Proteome of domestic pig endometrial explants from early pregnancy (days 15–16) (rows 1–393 of 5118)

Endometrium was taken from crossbred domestic pigs on days 15 to 16 of pregnancy, when the conceptus begins to attach to the uterine wall. Slices were cultured as explants for 24 hours, either untreated or with human recombinant chemerin. Chemerin is an adipokine, a hormone secreted mainly by fat tissue, that regulates energy balance and inflammation; it is also made in the pig uterus, trophoblast and conceptus. This profile pools the treated and untreated explants to show what the cultured tissue contains.

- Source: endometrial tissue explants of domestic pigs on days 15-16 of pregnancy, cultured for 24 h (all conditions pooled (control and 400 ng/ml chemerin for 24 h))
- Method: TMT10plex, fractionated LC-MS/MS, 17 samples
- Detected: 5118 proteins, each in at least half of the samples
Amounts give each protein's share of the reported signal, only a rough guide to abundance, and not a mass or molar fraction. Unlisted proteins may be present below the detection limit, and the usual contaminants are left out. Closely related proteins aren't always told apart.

| Symbol | Name | Share (ppm) |
| --- | --- | --- |
| HBB | Hemoglobin subunit beta | 17000 |
| HBA | Hemoglobin subunit alpha | 13000 |
| VIM | Vimentin | 9500 |
| PLEC | Uncharacterized protein | 8300 |
| KRT8 | Keratin, type II cytoskeletal 8 isoform 2 | 6500 |
| ACTB | Actin, cytoplasmic 1 | 6200 |
| HSP90AA1 | Heat shock protein HSP 90-alpha | 5900 |
| COL14A1 | Uncharacterized protein | 5800 |
| ALB | Albumin | 5700 |
| SPTAN1 | Uncharacterized protein | 5600 |
| FLNB | Uncharacterized protein | 5300 |
| HSP90B1 | Endoplasmin | 5200 |
| MYH11 | Myosin-11 | 5100 |
| AHNAK | Uncharacterized protein | 5100 |
| ANXA4 | Annexin A4 | 4900 |
| TUBA1B | Tubulin alpha-1B chain | 4900 |
| COL6A3 | Uncharacterized protein | 4800 |
| SPTBN1 | Spectrin beta chain | 4700 |
| LMNA | Lamin isoform A | 4500 |
| PDIA3 | Protein disulfide-isomerase | 4400 |
| HSPA8 | Uncharacterized protein | 4400 |
| FLNA | Uncharacterized protein | 4200 |
| HSPA5 | 78 kDa glucose-regulated protein | 4100 |
| MYH14 | Uncharacterized protein | 4000 |
| TGM2 | TGc domain-containing protein | 4000 |
| CALR | Calreticulin | 4000 |
| P4HB | Protein disulfide-isomerase | 4000 |
| ANXA2 | Annexin A2 | 3900 |
| ACTN4 | Alpha-actinin-4 isoform X1 | 3900 |
| PKM | Multifunctional fusion protein | 3500 |
| ANXA5 | Annexin | 3500 |
| NCL | Nucleolin | 3300 |
| ANXA6 | Annexin | 3200 |
| CALM3 | Calmodulin | 3200 |
| PDIA4 | Protein disulfide-isomerase | 3100 |
| CANX | Uncharacterized protein | 2800 |
| COL1A1 | Uncharacterized protein | 2800 |
| DYNC1H1 | Uncharacterized protein | 2800 |
| GSN | Gelsolin | 2800 |
| H1-3 | Histone H2B | 2700 |
| AKAP12 | Uncharacterized protein | 2700 |
| CRK | 14_3_3 domain-containing protein | 2700 |
| HNRNPA2B1 | Heterogeneous nuclear ribonucleoproteins A2/B1 | 2700 |
| HSPA4 | Heat shock 70 kDa protein 4 | 2600 |
| LDHB | L-lactate dehydrogenase B chain | 2500 |
| LUM | Lumican | 2500 |
| MSN | Moesin | 2500 |
| TUBB4B | Tubulin beta chain | 2500 |
| VCP | Transitional endoplasmic reticulum ATPase | 2400 |
| MYH10 | Myosin motor domain-containing protein | 2400 |
| ATP5F1B | ATP synthase subunit beta | 2400 |
| VCL | Vinculin | 2400 |
| ALDH1A1 | Retinal dehydrogenase 1 | 2300 |
| CLTC | Clathrin heavy chain | 2300 |
| ENO1 | 2-phospho-D-glycerate hydro-lyase | 2300 |
| EEF2 | Tr-type G domain-containing protein | 2200 |
| TPM1 | Tropomyosin alpha-1 chain | 2200 |
| TLN1 | Uncharacterized protein | 2200 |
| ANXA1 | Annexin A1 | 2200 |
| UBA52/UBC | Ubiquitin-ribosomal protein eL40 fusion protein | 2100 |
| ATP5F1A | ATP synthase F(1) complex subunit alpha, mitochondrial | 2100 |
| CKAP4 | Uncharacterized protein | 2100 |
| KRT18 | IF rod domain-containing protein | 2100 |
| HSPD1 | 60 kDa chaperonin | 2100 |
| LMNB1 | Lamin-B1 isoform 1 | 2100 |
| ATP1A1 | Sodium/potassium-transporting ATPase subunit alpha-1 | 2000 |
| ACTA1 | Actin, alpha skeletal muscle | 2000 |
| SPTA1 | Uncharacterized protein | 2000 |
| HSPA9 | 75 kDa glucose-regulated protein | 1900 |
| STIP1 | Uncharacterized protein | 1900 |
| RPN1 | Dolichyl-diphosphooligosaccharide--protein glycosyltransferase subunit 1 | 1900 |
| PHGDH | D-3-phosphoglycerate dehydrogenase | 1900 |
| SERPINH1 | Collagen-binding protein | 1900 |
| ACTN1 | Uncharacterized protein | 1900 |
| CALU | Calumenin | 1900 |
| HNRNPK | Heterogeneous nuclear ribonucleoprotein K | 1800 |
| HYOU1 | Uncharacterized protein | 1800 |
| DPYSL3 | Amidohydro-rel domain-containing protein | 1800 |
| A2M | Uncharacterized protein | 1800 |
| HSP90AB1 | HATPase_c domain-containing protein | 1800 |
| CCT8 | CCT-theta | 1800 |
| YWHAZ | 14-3-3 protein zeta/delta | 1800 |
| FGA | Fibrinogen alpha chain | 1800 |
| UTRN | Uncharacterized protein | 1800 |
| CFL1 | Cofilin-1 | 1700 |
| SYNE2 | Uncharacterized protein | 1700 |
| GAPDH | Glyceraldehyde-3-phosphate dehydrogenase | 1700 |
| LMNB2 | Uncharacterized protein | 1700 |
| PTMA | Uncharacterized protein | 1700 |
| APOA1 | Apolipoprotein A-I | 1700 |
| LAMC1 | Uncharacterized protein | 1700 |
| TPR | Nucleoprotein TPR | 1700 |
| COL12A1 | Uncharacterized protein | 1700 |
| NUMA1 | Uncharacterized protein | 1700 |
| LAP3 | Cytosol aminopeptidase | 1600 |
| HSPA1B/HSPA1A | Heat shock 70 kDa protein 1B | 1600 |
| HNRNPF | Heterogeneous nuclear ribonucleoprotein F | 1600 |
| MACF1 | Uncharacterized protein | 1600 |
| HDGF | PWWP domain-containing protein | 1600 |
| HNRNPH1 | Uncharacterized protein | 1600 |
| HNRNPM | Uncharacterized protein | 1600 |
| FGB | Fibrinogen beta chain | 1600 |
| LAMB1 | Uncharacterized protein | 1600 |
| RRBP1 | Rib_recp_KP_reg domain-containing protein | 1500 |
| PFN1 | Profilin | 1500 |
| FN1 | Fibronectin | 1500 |
| NASP | Nuclear autoantigenic sperm protein | 1500 |
| SFPQ | Splicing factor, proline-and glutamine-rich isoform X1 | 1500 |
| PPIA | Peptidyl-prolyl cis-trans isomerase A | 1500 |
| COL6A2 | Collagen type VI alpha 2 chain | 1500 |
| CAVIN1 | Uncharacterized protein | 1500 |
| CALD1 | Uncharacterized protein | 1400 |
| SPTB | Spectrin beta chain | 1400 |
| DPYSL2 | Dihydropyrimidinase-related protein 2 | 1400 |
| MYOF | Uncharacterized protein | 1400 |
| KTN1 | Kinectin isoform a | 1400 |
| UBA1 | Ubiquitin-activating enzyme E1 | 1400 |
| CCT5 | Uncharacterized protein | 1300 |
| DSP | SH3 domain-containing protein | 1300 |
| NPM1 | Nucleophosmin | 1300 |
| TAGLN | Transgelin | 1300 |
| MATR3 | Uncharacterized protein | 1300 |
| LGALS1 | Galectin-1 | 1300 |
| OGN | Mimecan | 1300 |
| NID2 | Uncharacterized protein | 1300 |
| FGG | Fibrinogen C-terminal domain-containing protein | 1300 |
| A0A287ALC1 | Ig mu chain C region | 1200 |
| EEF1A1 | Elongation factor 1-alpha | 1200 |
| LOC100513601 | Ig-like domain-containing protein | 1200 |
| TF | Serotransferrin | 1200 |
| THRAP3 | Thyroid hormone receptor-associated protein 3 | 1200 |
| PGK1 | Phosphoglycerate kinase 1 | 1200 |
| KRT7 | Keratin 7 | 1200 |
| PARK7 | Maillard deglycase | 1200 |
| GOLGB1 | Uncharacterized protein | 1200 |
| MDH1 | Malate dehydrogenase, cytoplasmic | 1200 |
| PYGL | Alpha-1,4 glucan phosphorylase | 1200 |
| IQGAP1 | Uncharacterized protein | 1200 |
| TPI1 | Triosephosphate isomerase | 1200 |
| STAT1 | Signal transducer and activator of transcription 1 | 1200 |
| COL6A1 | Uncharacterized protein | 1200 |
| RCN1 | Reticulocalbin-1 | 1100 |
| SRSF1 | Serine/arginine-rich splicing factor 1 | 1100 |
| TPM4 | Tropomyosin alpha-4 chain | 1100 |
| TPT1 | Translationally-controlled tumor protein | 1100 |
| ACO1 | Citrate hydro-lyase | 1100 |
| CCT2 | CCT-beta | 1100 |
| EZR | FERM domain-containing protein | 1100 |
| ALDOA | Fructose-bisphosphate aldolase | 1100 |
| EIF4A1 | RNA helicase | 1100 |
| GANAB | Neutral alpha-glucosidase AB | 1100 |
| EHD2 | Uncharacterized protein | 1100 |
| FKBP4 | Peptidylprolyl isomerase | 1100 |
| IDH2 | Isocitrate dehydrogenase [NADP], mitochondrial | 1100 |
| CDC37 | Hsp90 chaperone protein kinase-targeting subunit | 1100 |
| MYL6 | Myosin light polypeptide 6 | 1000 |
| GDI2 | Rab GDP dissociation inhibitor beta | 1000 |
| HNRNPA1 | Helix-destabilizing protein | 1000 |
| TPM3 | Tropomyosin alpha-3 chain | 1000 |
| HSPB1 | Heat shock protein beta-1 | 1000 |
| ERP29 | Endoplasmic reticulum resident protein 29 | 1000 |
| DDX39B | Spliceosome RNA helicase DDX39B | 1000 |
| CLGN | Uncharacterized protein | 1000 |
| PTMS | Uncharacterized protein | 1000 |
| MAP4 | Microtubule-associated protein | 1000 |
| EIF3A | Eukaryotic translation initiation factor 3 subunit A | 1000 |
| TNXB | Uncharacterized protein | 1000 |
| CNDP2 | Cytosolic non-specific dipeptidase isoform X1 | 1000 |
| ACTR3 | Actin-related protein 3 isoform 1 | 1000 |
| DDOST | Dolichyl-diphosphooligosaccharide--protein glycosyltransferase 48 kDa subunit | 1000 |
| NES | IF rod domain-containing protein | 1000 |
| BCAP31 | B-cell receptor-associated protein | 1000 |
| WARS1 | Tryptophan--tRNA ligase, cytoplasmic | 990 |
| IMMT | MICOS complex subunit MIC60 | 990 |
| USP14 | Ubiquitin carboxyl-terminal hydrolase | 990 |
| DCTN1 | Dynactin subunit 1 | 990 |
| HSPG2 | Uncharacterized protein | 980 |
| MYL12A | Myosin regulatory light chain 12B | 980 |
| MDH2 | Malate dehydrogenase, mitochondrial | 980 |
| OAT | Ornithine--oxo-acid aminotransferase | 970 |
| MVP | Major vault protein | 970 |
| RCN3 | Uncharacterized protein | 970 |
| PGRMC1 | Membrane-associated progesterone receptor component 1 | 970 |
| TPM2 | Uncharacterized protein | 970 |
| HNRNPD | Heterogeneous nuclear ribonucleoprotein D0 isoform c | 960 |
| ACLY | ATP-citrate synthase | 960 |
| C3 | Complement C3 | 950 |
| ANXA11 | Annexin | 950 |
| PDIA6 | Uncharacterized protein | 950 |
| CAV1 | Caveolin-1 | 950 |
| AHCY | Adenosylhomocysteinase | 940 |
| TKT | Transket_pyr domain-containing protein | 930 |
| TUBB | Tubulin beta chain | 930 |
| TAGLN2 | Transgelin | 910 |
| YWHAG | Uncharacterized protein | 910 |
| LAMB2 | Uncharacterized protein | 910 |
| HNRNPU | Heterogeneous nuclear ribonucleoprotein U | 910 |
| BASP1 | Uncharacterized protein | 900 |
| NONO | Non-POU domain containing octamer binding | 900 |
| HNRNPA3 | Heterogeneous nuclear ribonucleoprotein A3 isoform a | 900 |
| ACO2 | Aconitate hydratase, mitochondrial | 900 |
| LRPAP1 | Alpha-2-macroglobulin receptor-associated protein | 890 |
| CAP1 | Adenylyl cyclase-associated protein | 880 |
| SAFB | Uncharacterized protein | 880 |
| CAPZB | F-actin-capping protein subunit beta | 880 |
| NUDC | Nuclear distribution protein C homolog | 870 |
| SLC4A1 | Anion exchange protein | 870 |
| MYO6 | Unconventional myosin-VI | 870 |
| ST13 | TPR_REGION domain-containing protein | 870 |
| CA1 | Carbonic anhydrase | 870 |
| ARHGDIA | Rho GDP dissociation inhibitor alpha | 860 |
| SOD1 | Superoxide dismutase [Cu-Zn] | 860 |
| PPL | SH3_10 domain-containing protein | 850 |
| HNRNPUL2 | Uncharacterized protein | 850 |
| FKBP11 | Peptidylprolyl isomerase | 840 |
| SMC3 | Structural maintenance of chromosomes protein | 840 |
| GLG1 | Golgi apparatus protein 1 | 830 |
| ILF3 | Uncharacterized protein | 830 |
| PLS1 | Uncharacterized protein | 830 |
| EEF1G | Elongation factor 1-gamma | 830 |
| HNRNPR | Heterogeneous nuclear ribonucleoprotein R isoform X2 | 820 |
| MARCKS | Myristoylated alanine-rich C-kinase substrate | 820 |
| MX1 | Interferon-induced GTP-binding protein Mx1 | 820 |
| PRDX1 | Peroxiredoxin-1 | 820 |
| EPRS1 | Glutamyl-tRNA synthetase | 810 |
| FBN1 | Fibrillin-1 | 800 |
| SET | Uncharacterized protein | 800 |
| HNRNPAB | Heterogeneous nuclear ribonucleoprotein A/B isoform b | 800 |
| ARPC2 | Arp2/3 complex 34 kDa subunit | 800 |
| DHX9 | RNA helicase | 790 |
| CAT | Catalase | 790 |
| YWHAQ | 14-3-3 protein theta | 790 |
| PRDX2 | Peroxiredoxin-2 | 790 |
| KIF5B | Kinesin-like protein | 790 |
| TCP1 | CCT-alpha | 790 |
| EEA1 | Uncharacterized protein | 790 |
| STMN1 | Stathmin | 790 |
| OGDH | 2-oxoglutarate dehydrogenase, mitochondrial | 780 |
| GLUD1 | Glutamate dehydrogenase 1, mitochondrial | 780 |
| ATP2A2 | Sarcoplasmic/endoplasmic reticulum calcium ATPase 2 | 770 |
| AP1B1 | AP complex subunit beta | 770 |
| SMARCC2 | Uncharacterized protein | 770 |
| PREP | Prolyl endopeptidase | 770 |
| CAST | Calpastatin | 760 |
| CABP1 | Malectin domain-containing protein | 760 |
| EPB41L2 | Uncharacterized protein | 760 |
| SND1 | Staphylococcal nuclease domain-containing protein | 760 |
| DDX3X | RNA helicase | 760 |
| PSMC2 | 26S proteasome AAA-ATPase subunit RPT1 | 750 |
| PGAM1 | Phosphoglycerate mutase | 750 |
| PGM2 | Phosphoglucomutase 2 | 750 |
| CCT3 | T-complex protein 1 subunit gamma | 750 |
| PDCD6IP | BRO1 domain-containing protein | 750 |
| SNX2 | Sorting nexin-2 | 750 |
| AKR1A1 | Aldo-keto reductase family 1 member A1 | 740 |
| PSMD2 | 26S proteasome non-ATPase regulatory subunit 2 | 740 |
| RACK1 | Small ribosomal subunit protein RACK1 | 740 |
| CTNNA1 | Uncharacterized protein | 740 |
| LAMA4 | Uncharacterized protein | 730 |
| VAT1 | Synaptic vesicle membrane protein VAT-1 homolog | 730 |
| RCN2 | Uncharacterized protein | 730 |
| SORBS2 | Sorbin and SH3 domain-containing protein 2 | 730 |
| RDX | Radixin | 730 |
| PZP | Uncharacterized protein | 730 |
| PSME2 | Proteasome activator complex subunit 2 | 720 |
| PRKCSH | Glucosidase 2 subunit beta | 720 |
| PRXL2A | Uncharacterized protein | 720 |
| COPB1 | Coatomer subunit beta | 720 |
| EIF4G1 | Eukaryotic translation initiation factor 4 gamma 1 | 720 |
| CCT7 | T-complex protein 1 subunit eta | 710 |
| TLN2 | Uncharacterized protein | 710 |
| ERLIN2 | PHB domain-containing protein | 710 |
| PSME1 | Proteasome activator complex subunit 1 | 700 |
| SEPTIN7 | Septin-7 | 700 |
| PPIB | Peptidyl-prolyl cis-trans isomerase | 700 |
| P62802 | Histone H4 | 700 |
| UGGT1 | Uncharacterized protein | 700 |
| TJP1 | Uncharacterized protein | 700 |
| LRRFIP1 | Uncharacterized protein | 700 |
| LOC100523668 | GB1/RHD3-type G domain-containing protein | 690 |
| ASPH | TPR_REGION domain-containing protein | 690 |
| PSMC4 | 26S proteasome AAA-ATPase subunit RPT3 | 690 |
| COL7A1 | Uncharacterized protein | 690 |
| XPO1 | Importin N-terminal domain-containing protein | 680 |
| ATP5PD | ATP synthase subunit d, mitochondrial | 680 |
| COL1A2 | Fibrillar collagen NC1 domain-containing protein | 680 |
| S100A1 | Protein S100-A1 | 680 |
| USO1 | General vesicular transport factor p115 | 680 |
| SF3B1 | Splicing factor 3B subunit 1 isoform 1 | 670 |
| RPSA | Small ribosomal subunit protein uS2 | 670 |
| CRYM | Ketimine reductase mu-crystallin | 670 |
| COPB2 | Coatomer subunit beta | 660 |
| DYNC1I2 | WD_REPEATS_REGION domain-containing protein | 660 |
| PA2G4 | Peptidase_M24 domain-containing protein | 660 |
| HNRNPC | Heterogeneous nuclear ribonucleoproteins C1/C2 isoform X1 | 660 |
| PPA1 | Inorganic diphosphatase | 660 |
| LRBA | Uncharacterized protein | 660 |
| CLU | Clusterin | 660 |
| DCN | Decorin | 660 |
| NUCB1 | Nucleobindin-1 | 660 |
| PSMC3 | AAA domain-containing protein | 650 |
| PGD | 6-phosphogluconate dehydrogenase, decarboxylating | 650 |
| USP5 | Ubiquitin carboxyl-terminal hydrolase | 640 |
| SUCLG2 | Succinate--CoA ligase [GDP-forming] subunit beta, mitochondrial | 640 |
| SYNCRIP | Uncharacterized protein | 640 |
| PABPC1 | Polyadenylate-binding protein | 640 |
| GOT2 | Aspartate aminotransferase, mitochondrial | 640 |
| RPS3 | Small ribosomal subunit protein uS3 | 640 |
| GPI | Glucose-6-phosphate isomerase | 640 |
| PEBP1 | Uncharacterized protein | 640 |
| MAPK1 | Mitogen-activated protein kinase | 640 |
| RPLP2 | Large ribosomal subunit protein P2 | 630 |
| AARS1 | Alanine--tRNA ligase | 630 |
| CAND1 | TIP120 domain-containing protein | 630 |
| RAB1B | Ras-related protein Rab-1B | 630 |
| VWF | von Willebrand factor | 630 |
| CDH1 | Uncharacterized protein | 630 |
| BCLAF1 | Uncharacterized protein | 630 |
| PSMD1 | 26S proteasome non-ATPase regulatory subunit 1 | 630 |
| EPHX1 | Epoxide hydrolase 1 | 620 |
| RUVBL2 | RuvB-like helicase | 620 |
| LAMA2 | Uncharacterized protein | 620 |
| SEPTIN11 | Septin-type G domain-containing protein | 610 |
| GSTM3 | Glutathione S-transferase | 610 |
| PRDX5 | Peroxiredoxin-5 | 610 |
| KPNB1 | Importin subunit beta-1 | 610 |
| RTCB | RNA-splicing ligase RtcB homolog | 610 |
| VDAC1 | Non-selective voltage-gated ion channel VDAC1 | 600 |
| SNRNP200 | Protogenin isoform X1 | 600 |
| SRRT | Arsenite-resistance protein 2 | 600 |
| CGN | Myosin_tail_1 domain-containing protein | 600 |
| LDHA | L-lactate dehydrogenase A chain | 590 |
| PHB | Prohibitin | 590 |
| P4HA1 | Procollagen-proline 4-dioxygenase | 590 |
| G6PD | Glucose-6-phosphate 1-dehydrogenase | 590 |
| CLIC1 | Chloride intracellular channel protein | 590 |
| COPA | Coatomer subunit alpha | 590 |
| LMAN1 | Protein ERGIC-53 | 580 |
| IDH1 | Isocitrate dehydrogenase | 580 |
| PPP2R1A | Serine/threonine-protein phosphatase 2A 65 kDa regulatory subunit A alpha isoform | 580 |
| CCT6A | Uncharacterized protein | 580 |
| UGP2 | UTP--glucose-1-phosphate uridylyltransferase | 570 |
| EIF5A | Eukaryotic translation initiation factor 5A | 570 |
| FSCN1 | Fascin | 570 |
| RBM25 | Uncharacterized protein | 570 |
| RABEP1 | Uncharacterized protein | 570 |
| ANPEP | Aminopeptidase N | 570 |
| CCAR1 | SAP domain-containing protein | 570 |
| UABP-2 | Uteroferrin-associated basic protein 2 | 560 |
| YBX1 | CSD_1 domain-containing protein | 560 |
| DDX5 | DEAD box protein 5 | 560 |
| FKBP5 | Peptidylprolyl isomerase | 560 |
| FH | Fumarate hydratase, mitochondrial | 560 |
| CDH13 | Cadherin-13 | 550 |
| SHTN1 | Shootin-1 | 550 |
| HADH | Hydroxyacyl-coenzyme A dehydrogenase, mitochondrial | 550 |
| SF3B2 | Splicing factor 3B subunit 2 | 550 |
| PPID | Uncharacterized protein | 550 |
| RPN2 | Dolichyl-diphosphooligosaccharide--protein glycosyltransferase subunit 2 | 550 |
| SF3A1 | Uncharacterized protein | 550 |
| FDPS | Uncharacterized protein | 550 |
| CGNL1 | Cingulin-like protein 1 isoform X2 | 550 |
| DDAH2 | Dimethylargininase | 550 |
| DDX1 | ATP-dependent RNA helicase DDX1 | 540 |
| CTRC | Uncharacterized protein | 540 |
| PSPH | O-phosphoserine phosphohydrolase | 540 |
| PSMD6 | 26S proteasome non-ATPase regulatory subunit 6 | 540 |
| PLG | Plasminogen | 540 |
| KHSRP | Uncharacterized protein | 540 |
| SEPTIN2 | Septin-2 | 540 |
| SERBP1 | Plasminogen activator inhibitor 1 RNA-binding protein isoform 1 | 540 |
| FLNC | Uncharacterized protein | 540 |
| ALDH9A1 | 4-trimethylaminobutyraldehyde dehydrogenase | 530 |
| DCTN2 | Dynactin subunit 2 | 530 |
| TXNL1 | PITH domain-containing protein | 530 |
| GFPT1 | Glutamine--fructose-6-phosphate transaminase (isomerizing) | 530 |
| CTNND1 | Uncharacterized protein | 530 |
| EIF3B | Eukaryotic translation initiation factor 3 subunit B | 520 |
| CCAR2 | DBC1 domain-containing protein | 520 |
| TUFM | Elongation factor Tu | 520 |
| TMOD3 | Uncharacterized protein | 520 |
| HRG | Uncharacterized protein | 520 |
| SKP1 | S-phase kinase-associated protein 1 | 520 |
| NNT | Proton-translocating NAD(P)(+) transhydrogenase | 520 |
| PSMD3 | 26S proteasome non-ATPase regulatory subunit 3 | 520 |
| HMGB1 | High mobility group protein B1 | 520 |
| TRIM28 | Uncharacterized protein | 510 |
| GSTP1 | Glutathione S-transferase P | 510 |
| ATP6V1A | V-type proton ATPase catalytic subunit A | 510 |
| YARS1 | Tyrosine--tRNA ligase | 510 |
| THBS1 | Uncharacterized protein | 510 |
| ALPL | Alkaline phosphatase | 510 |
| NPEPPS | Aminopeptidase | 510 |

Hemoglobin alpha and beta chains lead the list, and albumin is also among the most abundant proteins, reflecting blood retained in this highly vascular tissue. The rest mixes the tissue's compartments: keratin 8 from the luminal and glandular epithelium, collagens (types I, VI and XIV) and lumican from the stroma, and smooth-muscle myosin (MYH11) from vessel walls or adjacent myometrium. Abundant ER chaperones and protein disulfide-isomerases (HSP90B1, HSPA5, calreticulin, PDIA3) fit a tissue with active secretion. Values are each protein's share of the total signal, not absolute amounts, and the replicates are repeated samples from only five pigs.